== ddi-1 (DNA damage-inducible protein 1) in Neurospora crassa ==

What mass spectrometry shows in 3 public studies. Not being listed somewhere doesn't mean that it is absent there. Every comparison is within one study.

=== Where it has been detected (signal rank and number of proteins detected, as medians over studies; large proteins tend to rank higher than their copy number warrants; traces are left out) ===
  conidia	rank 1100 of 3600 (1 study)
  cultured cells	rank 1300 of 3200 (2 studies)
  mycelium	rank 2100 of 3600 (1 study)